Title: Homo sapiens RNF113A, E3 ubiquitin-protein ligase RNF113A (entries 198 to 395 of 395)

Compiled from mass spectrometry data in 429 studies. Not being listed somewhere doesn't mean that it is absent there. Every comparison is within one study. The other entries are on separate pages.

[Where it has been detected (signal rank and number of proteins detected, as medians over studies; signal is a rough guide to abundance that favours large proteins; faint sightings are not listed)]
* MIA PaCa-2 cells | rank 3900 of 6500 (4 studies, 3100 to 5100)
* Huh7 cells (Homo sapiens with Severe acute respiratory syndrome coronavirus 2) | rank 4200 of 7600 (1 study)
* renal proximal tubular epithelial cells | rank 4200 of 7500 (1 study)
* LS174T cells | rank 3700 of 6000 (1 study)
* HCT116 cells | rank 4400 of 8300 (7 studies, 3700 to 5700)
* peripheral blood mononuclear cells | rank 3800 of 6100 (4 studies, 2900 to 4400)
* renal proximal tubular epithelial cells (Homo sapiens with BK polyomavirus) | rank 4200 of 7500 (1 study)
* OCI-AML3 cells | rank 3800 of 6000 (1 study)
* induced pluripotent stem cells | rank 4300 of 8000 (9 studies, middle half 4000 to 4800)
* SET-2 cells | rank 3700 of 5900 (1 study)
* mammary xenograft tumor (Homo sapiens with Mus musculus) | rank 4400 of 8100 (1 study)
* AC16 cells | rank 3900 of 6500 (2 studies, 3600 to 4300)
* HepG2 cells | rank 4400 of 7800 (11 studies, middle half 3400 to 5300)
* microglia | rank 4200 of 7200 (1 study)
* OVCAR-3 cells | rank 4600 of 8700 (2 studies, 3400 to 5700)
* embryonic stem cells | rank 4700 of 9000 (3 studies, 3700 to 6100)
* mobilized peripheral blood CD34+ cells | rank 4500 of 8300 (1 study)
* THP-1 macrophages | rank 3700 of 5600 (3 studies, 3500 to 3700)
* HEK293T cells (Homo sapiens with Severe acute respiratory syndrome coronavirus 2) | rank 3600 of 5200 (1 study)
* MelJuSo cells | rank 4100 of 6700 (1 study)
* GP2d cells | rank 3900 of 6200 (1 study)
* pericytes (Homo sapiens with Severe acute respiratory syndrome coronavirus 2) | rank 4000 of 6500 (1 study)
* foreskin fibroblasts | rank 4700 of 9000 (1 study)
* iPSC-derived neuronal cells | rank 4400 of 7600 (1 study)
* MFM223 and MDA-MB-231 cells | rank 4200 of 6900 (1 study)
* KM12L4a cells | rank 3800 of 5600 (1 study)
* ML-2 cells | rank 3800 of 5800 (1 study)
* low-grade serous ovarian carcinoma cell lines | rank 3700 of 5500 (1 study)
* glioma stem cells | rank 4700 of 8500 (2 studies, 3400 to 5900)
* A375R cells | rank 3800 of 5600 (1 study)
* WM239A cells | rank 4300 of 7200 (1 study)
* HMC3 cells | rank 4600 of 8100 (2 studies, 4400 to 4800)
* granulosa cells | rank 3900 of 5700 (1 study)
* U-87 MG cells | rank 4500 of 7900 (2 studies, 4100 to 5000)
* HaCaT cells (Homo sapiens with Human alphaherpesvirus 1) | rank 3900 of 5800 (1 study)
* iPSC-derived microglia | rank 4200 of 6700 (2 studies, 4000 to 4300)
* pericytes (Homo sapiens with Human immunodeficiency virus 1 with Severe acute respiratory syndrome coronavirus 2) | rank 4100 of 6500 (1 study)
* MDA-MB-231-LM2 cells | rank 3800 of 5600 (1 study)
* A549-hACE2 cells (Homo sapiens with Severe acute respiratory syndrome coronavirus 2) | rank 4200 of 6700 (1 study)
* A549-hACE2 cells | rank 4200 of 6700 (1 study)
* lung | rank 5100 of 9800 (2 studies)
* BT-20 cells | rank 4600 of 8100 (1 study)
* metastatic pancreatic ductal adenocarcinoma tumor | rank 4300 of 7000 (1 study)
* NCI-H292 cells | rank 4000 of 6000 (1 study)
* SK-MEL-2 cells | rank 4200 of 6600 (1 study)
* cancer cell lines | rank 4300 of 6900 (2 studies)
* tumor | rank 4100 of 6200 (1 study)
* T24 cells | rank 4600 of 7700 (2 studies, 3800 to 5300)
* pluripotent stem cells | rank 3900 of 5600 (1 study)
* NCI-H1568 cells | rank 4400 of 7200 (1 study)
* T-REx-293 cells | rank 4900 of 8900 (1 study)
* hESC-derived organoids | rank 4500 of 7200 (1 study)
* HMy2.C1R cells | rank 4700 of 7700 (1 study)
* fibroblasts | rank 4500 of 7300 (1 study)
* MOLM-13 cells | rank 4600 of 7600 (2 studies, 3400 to 5900)
* CD8+ CAR-T cells | rank 4300 of 6400 (1 study)
* BJ-5ta cells | rank 4300 of 6400 (1 study)
* LS1034 cells | rank 4800 of 7900 (1 study)
* 1321N1 cells | rank 5600 of 11000 (1 study)
* jejunal enterocytes | rank 4300 of 6200 (1 study)
* cholangiocytes | rank 4700 of 7500 (1 study)
* OECM-1 cells | rank 4500 of 6700 (1 study)
* fibroblasts (Homo sapiens with Murine respirovirus) | rank 4700 of 7300 (1 study)
* A-498 cells | rank 4800 of 7400 (1 study)
* iPSC-derived midbrain progenitor cells | rank 4600 of 6700 (1 study)
* endothelial colony forming cells | rank 5200 of 8300 (1 study)
* iPSC-derived neural cells | rank 5200 of 8300 (1 study)
* KM12C cells | rank 4700 of 6800 (1 study)
* KM12SM cells | rank 4700 of 6700 (1 study)
* LX-2 cells | rank 4900 of 7300 (2 studies, 4800 to 5000)
* lentoid bodies | rank 5400 of 8700 (1 study)
* A2780 cells | rank 5000 of 7600 (2 studies, 4700 to 5400)
* colon organoids | rank 5000 of 7500 (1 study)
* iPSC-derived cardiomyocytes | rank 6300 of 11000 (1 study)
* D283 Med cells | rank 5800 of 9600 (1 study)
* valve interstitial cells | rank 5200 of 7600 (1 study)
* HT-29 cells | rank 5700 of 9100 (3 studies, 4500 to 5700)
* NB1 cells | rank 5500 of 8300 (2 studies, 4400 to 6700)
* U2OS cells | rank 5500 of 8000 (3 studies, 4500 to 6400)
* medulloblastoma | rank 5600 of 8200 (1 study)
* medulloblastoma tumor | rank 5600 of 8300 (1 study)
* kidney tubular epithelial cells | rank 6000 of 9200 (1 study)
* head and neck squamous cell carcinoma tumor | rank 6000 of 9200 (1 study)
* HUVEC | rank 5800 of 8500 (1 study)
* KYSE-270 cells | rank 5800 of 8300 (1 study)
* aortic endothelial cells | rank 5900 of 8600 (1 study)
* kidney endothelial cells | rank 5900 of 8500 (1 study)
* SW1463 cells | rank 6000 of 8600 (1 study)

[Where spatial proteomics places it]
* nucleus | NCI-H1568 cells, NCI-H1975 cells, NCI-H2009 cells, Flp-In 293 cells
* cytosol (UniProt gives nucleus) | HEK293 cells, A549 cells

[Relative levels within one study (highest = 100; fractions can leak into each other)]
* haematopoietic and lymphoid cancer cell lines 100, stomach cancer cell lines 45, large intestine cancer cell lines 43, breast cancer cell lines 41, down to biliary tract cancer cell lines 20
* BT-20 cells 100, MCF7 cells 98, MDA-MB-157 cells 90, HCC1143 cells 74, down to T47D cells 49
* OCI-AML2 cells 100, SIG-M5 cells 85, U-937 cells 74, Mono-Mac-6 cells 71, down to THP-1 cells 34
* G-361 cells 100, A375 cells 82, SK-MEL-3 cells 77, SK-MEL-1 cells 65, down to SH-4 cells 33
* Kasumi-10 cells 100, ALL-PO cells 94, HPB-ALL cells 90, 380 cells 78, down to MOLT-4 cells 49
* HEK293T cells 100, Jurkat cells 92, CAL-33 cells 59, SK-N-AS cells 48
* HEK293T cells 100, RPE1 cells 58, U2OS cells 46, HCT116 cells 39
* SNU-182 cells 100, HuH-1 cells 77, HepG2 cells 74, HLF cells 55, down to PH5CH hepatocytes 35
* K562 cells 100, NCI-H1975 cells 95, MCF7 cells 83, LPS141 cells 76, down to SK-MEL-147 cells 36
* AsPC-1 cells 100, PANC-1 cells 81, MIA PaCa-2 cells 34, SW1990 cells 33, down to HPAC cells 5
* SNU-182 cells 100, HuH-1 cells 78, HepG2 cells 74, HLF cells 55, down to PH5CM-LTb1 cells 33

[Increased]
* NS1 G184R vs NS1 G184 virus (F103/M106 background) — human A549 cells — 1.6-fold (n=6)
* NS1 G184R vs NS1 G184 virus (dsRNA-binding mutant, F103/M106 background) — human A549 cells — 2.3-fold (n=6)
* hypoxia (1% O2, 1 week) vs normoxia (21% O2) — human HEK293 wild-type cells — 2-fold (n=3)
* dengue virus 2 infection vs mock, in empty-vector control cells — human Huh7.5 hepatoma cells transduced with lentivirus — quantified only in control DENV (n=5)
* day 4 vs day 0 of neuronal differentiation — H9 human embryonic stem cells differentiating into induced neurons by NGN2 induction — 1.5-fold (n=2)
* day 6 vs day 0 of neuronal differentiation — H9 human embryonic stem cells differentiating into induced neurons by NGN2 induction — 1.4-fold (n=2)
* day 8 vs day 0 of neuronal differentiation — H9 human embryonic stem cells differentiating into induced neurons by NGN2 induction — 1.7-fold (n=2)
* day 10 vs day 0 of neuronal differentiation — H9 human embryonic stem cells differentiating into induced neurons by NGN2 induction — 1.6-fold (n=2)
* day 12 vs day 0 of neuronal differentiation — H9 human embryonic stem cells differentiating into induced neurons by NGN2 induction — 1.7-fold (n=2)
* day 1 vs day 0 of doxycycline-induced NGN3 differentiation — human NGN3-inducible iPSC-derived neurons (NGN3m line) differentiated in culture — 1.5-fold (n=3)
* day 3 vs day 0 of doxycycline-induced NGN3 differentiation — human NGN3-inducible iPSC-derived neurons (NGN3m line) differentiated in culture — 1.7-fold (n=3)
* day 5 vs day 0 of doxycycline-induced NGN3 differentiation — human NGN3-inducible iPSC-derived neurons (NGN3m line) differentiated in culture — 1.8-fold (n=3)
* day 4 of differentiation vs day 0 iPSCs — human Ff-I01 iPSCs differentiated into hepatocyte-like cells in 2D culture — 1.9-fold (n=2)
* day 7 of differentiation vs day 0 iPSCs — human Ff-I01 iPSCs differentiated into hepatocyte-like cells in 2D culture — 1.4-fold (n=3)
* long-term estrogen-deprived (LTED) vs parental, both serum-starved and unstimulated — human MCF7 breast cancer cells — 1.7-fold (n=3)
* long-term estrogen-deprived (LTED) cells in their own estrogen-free medium vs parental cells in normal medium — human MCF7 breast cancer cells — 1.5-fold (n=3)
* 5 uM brequinar (7 days) vs DMSO — human PaTu-8902 pancreatic cancer cells — 1.9-fold (n=3)
* 10 µM TBBPA vs DMSO (8 days) — in vitro differentiated human SGBS adipocytes — 2-fold (n=4)
* VZV infection (48 h) vs uninfected — human SK-N-BE2 neuroblastoma cells — 1.6-fold (n=12)
* 500 nM decitabine vs untreated — human SKOV3-IP1 ovarian cancer cells — 1.9-fold (n=3)
* Semliki Forest virus infection vs mock — human THP-1 cells — 2.2-fold (n=4)
* DON plus prostratin vs untreated — human U1 promonocytic cells latently infected with HIV-1 — 1.3-fold (n=3)
* 1 mM glyoxal (48 h) vs untreated — primary human umbilical vein endothelial cells (HUVEC) cultured in vitro — 1.6-fold (n=4)
* TA shRNA knockdown vs no knockdown, both with doxycycline for 9 days — human WaGa Merkel cell carcinoma cells — quantified only in TA knockdown (n=3)

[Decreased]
* 6 Gy irradiation (48 h) vs untreated, in PBRM1 knockout cells — human 1BR3-hTERT immortalized fibroblasts — 1.4-fold (n=2)
* 22Rv1 prostate cancer cells vs benign RWPE-1 cells, both in MEM — human 22Rv1 prostate cancer cells vs human RWPE-1 benign prostate epithelial cells — 1.8-fold (n=3)
* actinomycin D + nutlin-3a vs untreated — human A549 lung carcinoma cells (lysate) — 1.5-fold (n=3)
* embryoid bodies vs iPSCs — embryoid bodies differentiated from human hi12 iPSCs vs human hi12 induced pluripotent stem cells — 1.7-fold (n=3)
* gefitinib-resistant HCC827/GR vs parental HCC827 — human HCC827 lung adenocarcinoma cells — 1.8-fold (n=3)
* Orf9b expression vs mock, in TOM70 knockdown cells — human HEK293 cells grown on glucose medium — quantified only in TOM70 KD mock (n=4)
* MG132 vs DMSO in complete medium — human HEK293T cells — 1.6-fold (n=4)
* MG132 vs DMSO in cysteine-free medium — human HEK293T cells — 1.8-fold (n=4)
* day 7 vs day 0 of differentiation — human imBMEP-A immortalized bone marrow erythroid progenitor cells — 2.6-fold (n=8)
* day 13 of differentiation vs day 0 iPSCs — human Ff-I01 iPSCs differentiated into hepatocyte-like cells in 2D culture — 1.4-fold (n=3)
* day 17 of differentiation vs day 0 iPSCs — human Ff-I01 iPSCs differentiated into hepatocyte-like cells in 2D culture — 2-fold (n=2)
* day 21 of differentiation vs day 0 iPSCs — human Ff-I01 iPSCs differentiated into hepatocyte-like cells in 2D culture — 1.6-fold (n=3)
* imatinib-resistant ImR vs parental K562, both drug-free — human K562 chronic myeloid leukemia cells and their imatinib-resistant derivative ImR — 1.7-fold (n=4)
* differentiation day 4 (96 h) vs proliferating myoblasts (day -1) — immortalized human KM155C25 skeletal muscle satellite cells — 1.3-fold (n=3)
* palbociclib (7 days) vs DMSO, in serum-containing medium — human MDA-MB-231 breast cancer cells — 1.8-fold (n=2)
* palbociclib (7 days) vs DMSO, serum-free medium for the last 24 h — human MDA-MB-231 breast cancer cells — 1.5-fold (n=3)
* PC3 prostate cancer cells vs benign RWPE-1 cells, both in MEM — human PC3 prostate cancer cells vs human RWPE-1 benign prostate epithelial cells — 2-fold (n=3)
* day 3 vs day 0 of neuronal induction, 2D culture — human ReNcell neural stem cells differentiated into neurons — 1.5-fold (n=2)
* day 8 vs day 0 of neuronal induction, 2D culture — human ReNcell neural stem cells differentiated into neurons — 2-fold (n=2)
* day 18 vs day 0 of neuronal induction, 2D culture — human ReNcell neural stem cells differentiated into neurons — 2.5-fold (n=2)
* day 3 vs day 0 of neuronal induction, 3D culture — human ReNcell neural stem cells differentiated into neurons — 1.6-fold (n=2); this study has 2 more such comparisons
* retinoic acid in 10% FBS for 6 days vs undifferentiated — human SH-SY5Y neuroblastoma cells — 1.8-fold (n=3)
* retinoic acid then retinoic acid plus TPA in 10% FBS for 6 days vs undifferentiated — human SH-SY5Y neuroblastoma cells — 1.6-fold (n=3)
* retinoic acid in 3% FBS for 6 days vs undifferentiated — human SH-SY5Y neuroblastoma cells — 1.6-fold (n=3)
* DOT1L inhibitor plus EZH2 inhibitor vs DMSO — human SU-DHL-6 diffuse large B cell lymphoma cells — 1.6-fold (n=4)
* acidic pH 6.4 vs pH 7.4, both in hypoxia — human SW1222 colorectal cancer cells — 1.7-fold (n=3)
* H2O2 (5 min) vs untreated — chromatin fraction of human U2OS cells — 1.7-fold (n=4)
* H2O2 (60 min) vs untreated — chromatin fraction of human U2OS cells — 1.9-fold (n=4)

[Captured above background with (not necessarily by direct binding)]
* BirA*-FTO pull-down vs NLS-BirA* — streptavidin BioID pull-downs from human HEK293 T-REx Flp-In cells — 2.3-fold (n=4)
* BirA*-METTL3 (N-terminal) pull-down vs BirA* alone — streptavidin BioID pull-downs from human HEK293 T-REx Flp-In cells — 2.2-fold (n=4)
* BirA*-METTL3 (N-terminal) pull-down vs NLS-BirA* — streptavidin BioID pull-downs from human HEK293 T-REx Flp-In cells — 2.1-fold (n=4)
* BirA-ADAR1 p110 EAA mutant vs BirA-GFP, untreated — BioID proximity-labeling pull-downs from human Flp-In T-REx 293 cells — quantified only in p110 EAA untreated (n=3)
* BirA-ADAR1 p110 EAA mutant vs BirA-GFP, both interferon alpha 2a treated — BioID proximity-labeling pull-downs from human Flp-In T-REx 293 cells — quantified only in p110 EAA IFN (n=3)
* BirA-ADAR1 p110 EAA mutant vs BirA-GFP, both poly(I:C) treated — BioID proximity-labeling pull-downs from human Flp-In T-REx 293 cells — quantified only in p110 EAA poly(I:C) (n=3)
* full-length RNPS1-TurboID vs NLS-TurboID control — streptavidin pull-downs of biotinylated proteins from human HEK293 Flp-In T-REx cells expressing FLAG-TurboID constructs — quantified only in RNPS1 full-length (n=4)
* EHMT2-BirA*Flag pull-down vs BirA*Flag alone — streptavidin pull-downs from human HEK293 cells — 9.4-fold (n=3)
* K57A-Rlig1 pull-down vs bead control, menadione-treated cells — pull-downs with recombinant K57A-Rlig1 from lysates of human HEK293 Rlig1-knockout cells vs pull-downs with beads alone from lysates of human HEK293 Rlig1-knockout cells — 2.8-fold (n=3)
* Af1521 beads vs empty beads, with wild-type PARP14 expressed — Af1521 macrodomain pull-downs from human HEK293T cells expressing YFP-PARP14 vs empty control-bead pull-downs from human HEK293T cells expressing YFP-PARP14 — quantified only in WT Af1521 (n=5, technical repeats)
* Af1521 beads vs empty beads, with macrodomain 1 mutant PARP14 expressed — Af1521 macrodomain pull-downs from human HEK293T cells expressing YFP-PARP14 vs empty control-bead pull-downs from human HEK293T cells expressing YFP-PARP14 — 2.8-fold (n=5, technical repeats)
* VPS72 antibody IP vs GFP antibody IP — native mononucleosome chromatin immunoprecipitates from human HEK293T cells — quantified only in VPS72 IP (n=2)
* ERα-Flag BAR without doxycycline vs with doxycycline (ERα-Flag silenced) — anti-Flag BAR pull-downs from human MCF7-Tet-Off cells with inducible ERα-Flag — 3.4-fold (n=3)
* ERα BAR vs no-primary-antibody control — BAR pull-downs from human MCF7 cells — 12-fold (n=3)
* IRF9-TurboID vs TurboID-GFP, both with IFN-α2 for 120 min — streptavidin pull-downs of biotinylated proteins from human MRC-5/hTERT lung fibroblasts expressing TurboID fusions — quantified only in IRF9 120 min (n=3)
* C/EBPα p42-BirA vs BirA alone — neutravidin pull-downs of biotinylated proteins from human NB4 cells expressing BirA ligase — 3.5-fold (n=8)
* C/EBPα p30-BirA vs BirA alone — neutravidin pull-downs of biotinylated proteins from human NB4 cells expressing BirA ligase — 2.7-fold (n=4)
* NS5 BioID vs negative control — BioID proximity-labelled proteins from human T-REx HEK293 cells — 4.4-fold (n=4)
* myc-BirA*-TLE3 proximity labelling vs myc-BirA* alone — streptavidin pull-downs from human U2OS cells expressing myc-BirA* constructs — 3.8-fold (n=2)

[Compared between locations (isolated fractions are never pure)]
* nucleus vs cytosol, resting cells — Homo sapiens CD4+ T cells — 1.7-fold lower (n=3)
* membrane/organelle fraction vs cytosol, resting cells — Homo sapiens CD4+ T cells — 2.1-fold lower (n=3)
* HepG2 cells vs PH5CH hepatocytes — Homo sapiens — 2.1-fold higher (n=3)
* hSYN1::dTomato+ neurons vs SOX2::EGFP+ progenitors at day 40 — Homo sapiens — 1.6-fold higher (n=3)

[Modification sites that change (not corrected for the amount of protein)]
* S253 phosphorylation (O15541): calcium ionophore-derived EVs (30 min) vs PBS — human HMEC-1 microvascular endothelial cells — 2.2-fold lower (n=3)
* S253 phosphorylation (O15541): activation for 18 h vs unstimulated — human Jurkat T cells — 1.7-fold higher (n=3)
* S253 phosphorylation (O15541): cisplatin for 24 h vs untreated, V5 control cells — human OVCAR5 ovarian cancer cells — 1.8-fold lower (n=4)
* S253 phosphorylation (O15541): cisplatin for 24 h vs untreated, V5-CT45 cells — human OVCAR5 ovarian cancer cells — 2-fold lower (n=4)
* S253 phosphorylation (O15541): MRTX1257 (72 h) vs DMSO — human SW837 colorectal cancer cells — 1.7-fold lower (n=4)
* S6 phosphorylation (O15541): MRTX1257 (24 h) vs DMSO — human NCI-H358 lung cancer cells — 1.8-fold lower (n=4)
* S6 phosphorylation (O15541): MRTX1257 (24 h) vs DMSO — human MIA PaCa-2 pancreatic cancer cells — 1.7-fold lower (n=4)
* S6 phosphorylation (O15541): cisplatin for 24 h vs untreated, V5 control cells — human OVCAR5 ovarian cancer cells — 1.5-fold lower (n=4)
* S6 phosphorylation (O15541): cisplatin for 24 h vs untreated, V5-CT45 cells — human OVCAR5 ovarian cancer cells — 2-fold lower (n=4)
* S6 phosphorylation (O15541): DYRK1B-SFB overexpression (doxycycline, 36 h) vs DYRK1B control line — human RPE1 epithelial cells — 1.6-fold lower (n=2)
* S6 phosphorylation (O15541): SCF (8 min) vs untreated — human skin-derived mast cells cultured from skin — 3.1-fold higher (n=3)
* S6 phosphorylation (O15541): SCF (30 min) vs untreated — human skin-derived mast cells cultured from skin — 4.9-fold higher (n=3)
* S6 phosphorylation (O15541): SCF (8 min) vs untreated — human skin-derived mast cells cultured from foreskin tissue — 4.9-fold higher (n=3)
* S6 phosphorylation (O15541): SCF (30 min) vs untreated — human skin-derived mast cells cultured from foreskin tissue — 4.9-fold higher (n=3)
* S6 phosphorylation (O15541): MRTX1257 (24 h) vs DMSO — human SW837 colorectal cancer cells — 1.3-fold lower (n=4)
* S6 phosphorylation (O15541): 10 µM ALGERNON (72 h) vs untreated — human U251 glioblastoma cells — 1.7-fold higher (n=4)
* S84 and/or S85 phosphorylation (O15541): cisplatin for 24 h vs untreated, V5 control cells — human OVCAR5 ovarian cancer cells — 1.9-fold higher (n=4)
* S84 and/or S85 phosphorylation (O15541): cisplatin for 24 h vs untreated, V5-CT45 cells — human OVCAR5 ovarian cancer cells — 2-fold higher (n=4)
* S84 and/or S85 phosphorylation (O15541): 2 µM rosiglitazone vs solvent control — differentiated human SGBS adipocytes at day 12 — 2.3-fold higher (n=4)
* S84 and/or S85 phosphorylation (O15541): LB-100 (4 µM, 12 h) vs untreated — human SW-480 colorectal adenocarcinoma cells — 1.9-fold higher (n=4)
* S85 phosphorylation (O15541): MRTX1257 (24 h) vs DMSO — human SW837 colorectal cancer cells — 1.6-fold higher (n=4)
* S85 phosphorylation (O15541): MRTX1257 (72 h) vs DMSO — human SW837 colorectal cancer cells — 1.8-fold higher (n=4)